**Proteome of Streptomyces coelicolor M1152 expressing a chimeric jawsamycin/fuelimycin polycyclopropane pathway (JPJP) (rows 1–427 of 2135)**

This Streptomyces coelicolor M1152 strain expresses a hybrid pathway. Its iterative polyketide synthase and ketoreductase come from the jawsamycin cluster, while its radical SAM cyclopropanase and thioesterase come from the fuelimycin (pfl) cluster. The hybrid was built to test how the cyclopropanase shapes the chain length and ring number of polycyclopropanated fatty acids. Cells were grown in R5 medium.

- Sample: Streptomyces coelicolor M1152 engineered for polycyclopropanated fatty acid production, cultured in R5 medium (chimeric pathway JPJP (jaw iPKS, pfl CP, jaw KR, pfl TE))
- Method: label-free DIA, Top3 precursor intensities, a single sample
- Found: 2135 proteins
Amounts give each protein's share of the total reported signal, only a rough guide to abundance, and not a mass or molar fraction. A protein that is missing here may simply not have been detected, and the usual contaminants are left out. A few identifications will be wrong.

Gene name	Name	Amount (%)
groL2	60 kDa chaperonin 2	4.7
tuf1	Elongation factor Tu-1	2.5
groL1	60 kDa chaperonin 1	2
atpA	ATP synthase subunit alpha	1.2
atpD	ATP synthase subunit beta	1.2
groS	10 kDa chaperonin	1
dnaK	Chaperone protein DnaK	0.98
rpoC	DNA-directed RNA polymerase subunit beta'	0.87
SCO5520	Delta-1-pyrroline-5-carboxylate dehydrogenase	0.87
SCO3967	Conserved hypothetical membrane protein	0.73
SCO7000	Isocitrate dehydrogenase	0.7
SCO1998	30S ribosomal protein S1	0.63
rpoB	DNA-directed RNA polymerase subunit beta	0.61
SCO2999	Uncharacterized protein	0.6
pnp	Polyribonucleotide nucleotidyltransferase	0.57
SCO5113	BldKB, putative ABC transport system lipoprotein	0.56
SCO5281	Putative 2-oxoglutarate dehydrogenase	0.54
SCO3373	Putative Clp-family ATP-binding protease	0.53
SCO2736	Citrate synthase	0.48
SCO1480	Uncharacterized protein	0.46
clpB	Chaperone protein ClpB	0.46
SCO4277	Putative tellurium resistance protein	0.44
rpsB	30S ribosomal protein S2	0.44
SCO0492	Putative peptide synthetase	0.44
fusA	Elongation factor G 1	0.44
tig	Trigger factor	0.44
rpoA	DNA-directed RNA polymerase subunit alpha	0.43
SCO5477	Putative oligopeptide-binding lipoprotein	0.42
SCO4142	Phosphate-binding protein PstS	0.42
SCO5999	Aconitate hydratase	0.4
SCO2181	Putative dihydrolipoamide succinyltransferase	0.4
ppc	Phosphoenolpyruvate carboxylase	0.4
sucC1	Succinyl-CoA ligase	0.39
Pop2	Radical SAM protein	0.38
gap	Glyceraldehyde-3-phosphate dehydrogenase	0.37
SCO5178	Putative sulfurylase	0.35
rplL	50S ribosomal protein L7/L12	0.33
tsf	Elongation factor Ts	0.33
sodF1	Superoxide dismutase	0.32
atpH	ATP synthase subunit delta	0.31
eno1	Enolase 1	0.31
SCO2180	Dihydrolipoyl dehydrogenase	0.31
SCO4856	Putative succinate dehydrogenase flavoprotein subunit	0.3
katG	Catalase-peroxidase	0.3
mdh	Malate dehydrogenase	0.29
rplE	50S ribosomal protein L5	0.29
ahcY	Adenosylhomocysteinase	0.29
metK	S-adenosylmethionine synthase	0.29
nuoG	NADH-quinone oxidoreductase subunit G	0.29
SCO2643	Aminopeptidase N	0.28
infB	Translation initiation factor IF-2	0.27
SCO1965	Putative export associated protein	0.26
rplA	50S ribosomal protein L1	0.26
SCO5838	Putative protease	0.26
rplB	50S ribosomal protein L2	0.26
ftsH	ATP-dependent zinc metalloprotease FtsH	0.26
SCO5423	Pyruvate kinase	0.25
SCO2018	Putative aminopeptidase	0.25
SCO6451	Putative substrate binding protein	0.24
SCO0499	Methionyl-tRNA formyltransferase	0.24
rho	Transcription termination factor Rho	0.24
SCO4228	Phosphate-specific transport system accessory protein PhoU	0.23
SCO6009	Solute-binding protein	0.23
SCO7066	2,4-dienoyl-CoA reductase	0.23
ilvC1	Ketol-acid reductoisomerase 1	0.23
clpP2	ATP-dependent Clp protease proteolytic subunit 2	0.23
atpF	ATP synthase subunit b	0.23
pepA	Probable cytosol aminopeptidase	0.23
tal2	Transaldolase 2	0.22
SCO2677	Putative ABC transpoter ATP-binding protein	0.22
atpG	ATP synthase gamma chain	0.22
SCO1388	Putative mannose-1-phosphate guanyltransferase	0.21
SCO0546	Pyruvate carboxylase	0.21
SCO4881	Putative polysaccharide biosynthesis related protein	0.21
SCO4199	Uncharacterized protein	0.21
SCO1702	Putative transcriptional regulator	0.21
SCO2780	Putative secreted protein	0.21
SCO4164	Sulfurtransferase	0.21
ilvD	Dihydroxy-acid dehydratase	0.21
rpsF	30S ribosomal protein S6	0.21
recA	Protein RecA	0.21
SCO0494	Putative iron-siderophore binding lipoprotein	0.21
guaB	Inosine-5'-monophosphate dehydrogenase	0.21
rpsE	30S ribosomal protein S5	0.21
uvrA	UvrABC system protein A	0.21
SCO0682	Uncharacterized protein	0.21
SCO5515	Probable D-3-phosphoglycerate dehydrogenase	0.2
secA	Protein translocase subunit SecA	0.2
rpsH	30S ribosomal protein S8	0.2
SCO3196	Putative fructose-specific permease	0.2
rpsL	30S ribosomal protein S12	0.19
rspG	30S ribosomal protein S7	0.19
rplF	50S ribosomal protein L6	0.19
hup1	DNA-binding protein HU 1	0.19
pafA	Pup--protein ligase	0.19
SCO0379	Catalase	0.19
tri1	Tricorn protease homolog 1	0.19
gyrA	DNA gyrase subunit A	0.19
rpsM	30S ribosomal protein S13	0.19
pepPI	Xaa-Pro aminopeptidase 1	0.19
SCO2008	Putative branched chain amino acid binding protein	0.18
SCO3899	Uncharacterized protein	0.18
SCO1935	Transketolase	0.18
rplD	50S ribosomal protein L4	0.18
SCO2116	Putative secreted protein	0.18
pheT	Phenylalanine--tRNA ligase beta subunit	0.18
dnaN	DNA polymerase III subunit beta	0.17
proS	Proline--tRNA ligase	0.17
qcrA	Ubiquinol-cytochrome c reductase iron-sulfur subunit	0.17
arc	Proteasome-associated ATPase	0.17
SCO2726	Methylmalonic acid semialdehyde dehydrogenase	0.17
rpsD	30S ribosomal protein S4	0.17
SCO1081	Putative electron transfer flavoprotein, alpha subunit	0.17
gpmA	2,3-bisphosphoglycerate-dependent phosphoglycerate mutase	0.17
acsA	Acetyl-coenzyme A synthetase	0.17
htpG	Chaperone protein HtpG	0.17
SCO2591	Putative secreted protein	0.16
SCO4809	Succinyl-CoA ligase	0.16
pstB	Phosphate import ATP-binding protein PstB	0.16
SCO5837	Zinc protease	0.16
SCO5169	Putative ATP-binding protein	0.16
rplW	50S ribosomal protein L23	0.16
glyQS	Glycine--tRNA ligase	0.16
SCO1296	Uncharacterized protein	0.16
SCO1773	Alanine dehydrogenase	0.16
SCO2003	DNA polymerase I	0.16
SCO2635	Putative aminopeptidase	0.15
ftsZ	Cell division protein FtsZ	0.15
SCO0498	Putative peptide monooxygenase	0.15
folD	Bifunctional protein FolD	0.15
SCO4293	Putative threonine synthase	0.15
glyA	Serine hydroxymethyltransferase	0.15
SCO7510	Peptidyl-prolyl cis-trans isomerase	0.15
rpsJ	30S ribosomal protein S10	0.15
prcB	Proteasome subunit beta	0.15
SCO3571	Putative transcriptional regulator	0.15
SCO3610	Putative peptide hydrolase	0.14
SCO0681	Putative ferredoxin/ferredoxin-NADP reductase (Putative secreted protein)	0.14
hrdB	RNA polymerase principal sigma factor HrdB	0.14
SCO5396	Putative cellulose-binding protein	0.14
trxB	Thioredoxin reductase	0.14
SCO3197	Putative 1-phosphofructokinase	0.14
SCO3198	Putative deoR-family transcriptional regulator	0.14
SCO0705	Uncharacterized protein	0.14
glmU	Bifunctional protein GlmU	0.14
SCO3822	Uncharacterized protein	0.14
serC	Phosphoserine aminotransferase	0.13
SCO3615	Aspartokinase	0.13
SCO6265	Gamma-butyrolactone binding protein	0.13
fba	Fructose-bisphosphate aldolase	0.13
leuB	3-isopropylmalate dehydrogenase	0.13
SCO4230	Putative response regulator	0.13
gltX	Glutamate--tRNA ligase	0.13
SCO1182	Uncharacterized protein	0.13
zwf	Glucose-6-phosphate 1-dehydrogenase	0.13
SCO0805	Putative prolyl aminopeptidase	0.13
rplI	50S ribosomal protein L9	0.13
SCO3607	Putative secreted protein	0.13
SCO1925	Uncharacterized protein	0.13
csd	Probable cysteine desulfurase	0.13
frr	Ribosome-recycling factor	0.13
pgk	Phosphoglycerate kinase	0.13
rplR	50S ribosomal protein L18	0.13
SCO3420	Putative aldehyde dehydrogenase	0.12
topA	DNA topoisomerase 1	0.12
SCO1839	Putative transcriptional regulator	0.12
SCO4595	Putative oxidoreductase	0.12
SCO2369	Putative thiol-specific antioxidant protein	0.12
rplY	50S ribosomal protein L25	0.12
disA	DNA integrity scanning protein DisA	0.12
SCO4771	Putative inosine-5'-monophosphate dehydrogenase	0.12
SCO5657	Aldehyde dehydrogenase	0.12
rplM	50S ribosomal protein L13	0.12
SCO6148	Uncharacterized protein	0.12
SCO5776	Glutamate binding protein	0.12
SCO1922	Putative ABC transporter ATP-binding subunit	0.12
SCO5444	Alpha-1,4 glucan phosphorylase	0.12
SCO3966	Putative secreted protein	0.12
SCO4645	Aspartate aminotransferase	0.12
SCO1796	Putative secreted protein	0.11
SCO2668	Uncharacterized protein	0.11
pgi2	Glucose-6-phosphate isomerase 2	0.11
SCO1924	Uncharacterized protein	0.11
SCO6638	Uncharacterized protein	0.11
pat	Putative phenylalanine aminotransferase	0.11
SCO2951	Putative malate oxidoreductase	0.11
rplC	50S ribosomal protein L3	0.11
asd	Aspartate-semialdehyde dehydrogenase	0.11
dapD	2,3,4,5-tetrahydropyridine-2,6-dicarboxylate N-succinyltransferase	0.11
aspS	Aspartate--tRNA ligase	0.11
SCO2920	Putative secreted protease	0.11
rplS	50S ribosomal protein L19	0.11
SCO5745	Uncharacterized protein	0.11
SCO5204	UPF0182 protein SCO5204	0.11
tpiA	Triosephosphate isomerase	0.11
alaS	Alanine--tRNA ligase	0.11
leuS	Leucine--tRNA ligase	0.11
atpC	ATP synthase epsilon chain	0.11
SCO1903	Putative transport associated protein	0.11
nuoD2	NADH-quinone oxidoreductase subunit D 2	0.11
ppa	Inorganic pyrophosphatase	0.11
SCO4855	Succinate dehydrogenase iron-sulfur subunit	0.11
SCO1548	Uncharacterized protein	0.1
rplJ	50S ribosomal protein L10	0.1
SCO2884	Putative cytochrome P450	0.1
purH	Bifunctional purine biosynthesis protein PurH	0.1
SCO4921	Putative acyl-CoA carboxylase complex A subunit	0.1
SCO5836	DNA topoisomerase (ATP-hydrolyzing)	0.1
prcA	Proteasome subunit alpha	0.1
rplQ	50S ribosomal protein L17	0.1
gyrB	DNA gyrase subunit B	0.1
SCO1849	Cobalamin biosynthesis protein	0.1
SCO7443	Phosphoglucomutase	0.099
SCO1511	Uncharacterized protein	0.099
SCO4253	Uncharacterized protein	0.099
SCO3659	Uncharacterized protein	0.098
SCO1793	Putative secreted protein	0.098
adk	Adenylate kinase	0.098
rpsQ	30S ribosomal protein S17	0.098
SCO5519	Uncharacterized protein	0.098
rpsI	30S ribosomal protein S9	0.098
SCO4873	Uncharacterized protein	0.097
ffh	Signal recognition particle protein	0.097
rpsC	30S ribosomal protein S3	0.097
aroH	Phospho-2-dehydro-3-deoxyheptonate aldolase	0.096
SCO0884	Probable oxidoreductase	0.096
SCO5044	Fumarate hydratase class I	0.096
SCO3375	Putative Lsr2-like protein	0.095
rsbV	Anti-sigma-B factor antagonist	0.095
rplP	50S ribosomal protein L16	0.095
glpK2	Glycerol kinase 2	0.094
SCO2065	Uncharacterized protein	0.094
ychF	Ribosome-binding ATPase YchF	0.094
purL	Phosphoribosylformylglycinamidine synthase subunit PurL	0.094
SCO6551	Putative oxidoreductase	0.093
SCO2014	Pyruvate kinase	0.092
SCO2371	Pyruvate dehydrogenase E1 component	0.092
SCO4880	Putative transferase	0.092
SCO1623	Uncharacterized protein	0.092
uvrB	UvrABC system protein B	0.091
SCO4803	Uncharacterized protein	0.091
SCO1630	Putative integral membrane protein	0.091
SCO1814	Enoyl-[acyl-carrier-protein] reductase	0.091
SCO4614	UPF0234 protein SCO4614	0.09
SCO4509	Uncharacterized protein	0.09
rplT	50S ribosomal protein L20	0.09
SCO6222	Putative aminotransferase	0.089
SCO6042	Uncharacterized protein	0.089
SCO6531	Putative ATP/GTP binding protein	0.089
SCO3808	Uncharacterized protein	0.089
valS	Valine--tRNA ligase	0.089
SCO3317	Putative uroporphyrin-III C-methyltransferase/uroporphyrinogen-III synthase	0.089
upp	Uracil phosphoribosyltransferase	0.089
SCO4920	Putative deoR-family transcriptional regulator	0.089
SCO3835	Putative dehydrogenase	0.089
purC	Phosphoribosylaminoimidazole-succinocarboxamide synthase	0.088
SCO5028	Putative ATP-binding protein	0.088
SCO2077	Uncharacterized protein	0.088
nusG	Transcription termination/antitermination protein NusG	0.088
SCO6267	Uncharacterized protein	0.087
SCO3542	dTMP kinase	0.087
SCO4091	Putative DNA-binding protein	0.087
SCO5748	Histidine kinase	0.086
ligA1	DNA ligase 1	0.085
glnA	Glutamine synthetase	0.085
thrS	Threonine--tRNA ligase	0.085
ung2	Uracil-DNA glycosylase 2	0.085
rplX	50S ribosomal protein L24	0.085
SCO0525	Uncharacterized protein	0.083
gatB	Aspartyl/glutamyl-tRNA(Asn/Gln) amidotransferase subunit B	0.083
ispG2	4-hydroxy-3-methylbut-2-en-1-yl diphosphate synthase 2	0.083
SCO1489	Putative DNA-binding protein	0.083
nrdJ	Vitamin B12-dependent ribonucleotide reductase	0.083
SCO1477	Putative flavoprotein homologue (Partial)	0.083
SCO5869	Uncharacterized protein	0.083
SCO4244	Uncharacterized protein	0.083
gatA	Glutamyl-tRNA(Gln) amidotransferase subunit A	0.082
SCO3790	Uncharacterized protein	0.082
SCO2368	Uncharacterized protein	0.081
SCO5199	Uncharacterized protein	0.081
ctaD1	Probable cytochrome c oxidase subunit 1-alpha	0.081
SCO5676	Putative 4-aminobutyrate aminotransferase	0.081
aroA2	3-phosphoshikimate 1-carboxyvinyltransferase 2	0.08
murG	UDP-N-acetylglucosamine--N-acetylmuramyl-(pentapeptide) pyrophosphoryl-undecaprenol N-acetylglucosamine transferase	0.08
rpsO	30S ribosomal protein S15	0.08
rph	Ribonuclease PH	0.08
ptsI	Phosphoenolpyruvate-protein phosphotransferase	0.079
SCO2625	UPF0256 protein SCO2625	0.079
SCO2611	Rod shape-determining protein	0.079
ppk	Polyphosphate kinase	0.079
SCO4895	Putative ECF sigma factor	0.079
SCO3877	Putative 6-phosphogluconate dehydrogenase	0.079
recN	DNA repair protein RecN	0.078
SCO5047	Fructose-1,6-bisphosphatase	0.078
SCO1906	Putative secreted protein	0.078
SCO1074	Putative peptidase	0.077
nuoC	NADH-quinone oxidoreductase subunit C	0.077
SCO1113	Uncharacterized protein	0.077
prs	Ribose-phosphate pyrophosphokinase	0.077
ctaC	Probable cytochrome c oxidase subunit 2	0.077
SCO2013	Putative two-component system response regulator	0.076
SCO0741	Putative oxidoreductase	0.076
SCO2158	Putative kinase	0.075
SCO5111	Putative GTP-binding protein	0.075
SCO4328	Putative lipoprotein	0.074
rpsP	30S ribosomal protein S16	0.074
pyrH	Uridylate kinase	0.074
SCO2599	Uncharacterized protein	0.074
SCO5385	Putative 3-hydroxybutyryl-coA dehydrogenase	0.074
SCO6160	Putative SecDF protein-export membrane protein	0.073
SCO6341	Putative exonuclease	0.073
SCO2067	Putative membrane protein	0.073
SCO6005	Putative lipoprotein	0.073
SCO4352	Putative oxidoreductase	0.072
SCO6195	Putative acetyl-coenzyme A synthetase	0.072
serS	Serine--tRNA ligase	0.072
SCO4331	Uncharacterized protein	0.072
SCO7324	Putative regulatory protein	0.072
rplO	50S ribosomal protein L15	0.071
SCO2183	Pyruvate dehydrogenase E1 component	0.071
purM	Phosphoribosylformylglycinamidine cyclo-ligase	0.071
SCO1654	Putative two-component response regulator	0.071
SCO4240	ABC transporter ATP-binding protein	0.071
SCO2792	AraC-family transcriptional regulator	0.07
ectD	Ectoine dioxygenase	0.07
purA	Adenylosuccinate synthetase	0.07
SCO5355	Threonine synthase	0.07
SCO7404	Uncharacterized protein	0.069
SCO1082	Putative electron transfer flavoprotein, beta subunit	0.068
SCO5329	Uncharacterized protein	0.068
priA	Phosphoribosyl isomerase A	0.068
SCO5537	Putative ATP/GTP binding protein	0.068
SCO0392	Putative methyltransferase	0.068
lon	Lon protease	0.068
SCO7034	Putative aminotransferase	0.067
SCO7399	Possible binding-protein-dependent transport lipoprotein	0.067
SCO2988	UDP-glucose 4-epimerase	0.067
SCO5399	Probable acetoacetyl-coA thiolase	0.067
SCO6310	Putative cytochrome P450	0.066
SCO5262	Putative dehydrogenase	0.066
SCO6743	Putative transcriptional accessory protein	0.066
SCO5459	Putative enoyl-coA hydratase	0.066
ssb2	Single-stranded DNA-binding protein 2	0.066
SCO0975	6-phosphogluconate dehydrogenase, decarboxylating	0.065
SCO1290	Putative secreted alkaline phosphatase	0.065
clpP1	ATP-dependent Clp protease proteolytic subunit 1	0.065
SCO3767	Uncharacterized protein	0.065
SCO4884	Putative lipoprotein	0.065
SCO1676	Putative peptidase	0.065
SCO5822	Putative DNA gyrase subunit B	0.065
SCO4314	Uncharacterized protein	0.065
SCO4295	Cold shock protein	0.065
SCO6622	Putative ATP/GTP binding protein	0.065
SCO1815	Probable 3-oxacyl-(Acyl-carrier-protein) reductase	0.064
SCO4797	DNA helicase	0.064
SCO1806	Putative ABC transporter ATP-binding protein	0.064
ileS	Isoleucine--tRNA ligase	0.064
SCO3079	Putative thiolase	0.064
infC	Translation initiation factor IF-3	0.064
mqnC	Cyclic dehypoxanthine futalosine synthase	0.063
SCO3848	Probable serine/threonine-protein kinase SCO3848	0.063
SCO6102	Putative nitrite/sulphite reductase	0.063
SCO1345	Putative 3-oxoacyl-[acyl-carrier protein] reductase	0.063
SCO3013	Putative two-component system response regulator	0.063
leuA	2-isopropylmalate synthase	0.063
SCO4498	Putative proton transport protein	0.062
SCO5293	Putative oxygenase subunit	0.062
SCO5672	Uncharacterized protein	0.062
metG	Methionine--tRNA ligase	0.062
SCO0563	Uncharacterized protein	0.062
rplV	50S ribosomal protein L22	0.061
rpmA	50S ribosomal protein L27	0.061
SCO6517	UvrA-like protein	0.061
SCO1254	Adenylosuccinate lyase	0.061
glmM	Phosphoglucosamine mutase	0.061
SCO6484	Uncharacterized protein	0.061
rpsS	30S ribosomal protein S19	0.061
hemE	Uroporphyrinogen decarboxylase	0.061
SCO5116	Putative peptide transport system ATP-binding subunit	0.061
SCO2855	Uncharacterized protein	0.061
SCO2164	Putative integral membrane efflux protein	0.061
SCO4505	Cold shock protein	0.06
SCO2911	Uncharacterized protein	0.06
SCO5479	Oligopeptide ABC transporter ATP-binding protein	0.06
lysS	Lysine--tRNA ligase	0.06
SCO6097	Sulfate adenylyltransferase subunit 1	0.06
argS	Arginine--tRNA ligase	0.06
SCO2582	Uncharacterized protein	0.06
menG	Demethylmenaquinone methyltransferase	0.06
SCO5480	Oligopeptide ABC transporter ATP-binding protein	0.06
SCO0382	UDP-glucose/GDP-mannose family dehydrogenase (Putative secreted protein)	0.06
cutR	Transcriptional regulatory protein CutR	0.06
SCO6010	Probable ABC-transport system ATP binding protein	0.06
SCO1647	Uncharacterized protein	0.06
SCO5405	Putative transcriptional regulator	0.059
SCO6635	Bacteriophage (PhiC31) resistance gene pglY	0.059
SCO5389	Uncharacterized protein	0.059
SCO2123	Putative esterase/lipase	0.059
pckG	Phosphoenolpyruvate carboxykinase	0.059
SCO1174	Probable aldehyde dehydrogenase	0.059
SCO5195	Uncharacterized protein	0.058
rplN	50S ribosomal protein L14	0.058
rpmC	50S ribosomal protein L29	0.058
ligA2	DNA ligase 2	0.057
guaA	GMP synthase [glutamine-hydrolyzing]	0.057
SCO7481	Uncharacterized protein	0.057
Pop4	Acyl-CoA thioesterase II	0.057
SCO7653	Hypothetical fusion protein	0.057
aceB	Malate synthase	0.057
aroC	Chorismate synthase	0.057
SCO5513	Acetolactate synthase small subunit	0.057
fumC	Fumarate hydratase class II	0.057
SCO1657	Putative methionine synthase	0.057
mca	Mycothiol S-conjugate amidase	0.057
SCO4912	Putative aldehyde dehydrogenase	0.056
SCO3887	Putative partitioning or sporulation protein	0.056
SCO2390	3-oxoacyl-[acyl-carrier-protein] synthase 2	0.056
SCO1223	Ornithine aminotransferase	0.056
SCO1116	Uncharacterized protein	0.056
trpS2	Tryptophan--tRNA ligase 2	0.056
SCO4677	Putative regulatory protein	0.056
pheS	Phenylalanine--tRNA ligase alpha subunit	0.056
SCO7057	Putative esterase	0.056
SCO4559	Putative electron transfer oxidoreductase	0.055
der		0.055
SCO6493	Uncharacterized protein	0.055
SCO5512	Acetolactate synthase	0.055

The GroEL chaperonin 2 heads the list, followed by elongation factor Tu and ATP synthase subunits, as expected for an actively growing actinomycete. The fuelimycin cyclopropanase (Pop2, a radical SAM enzyme) appears in the upper ranks.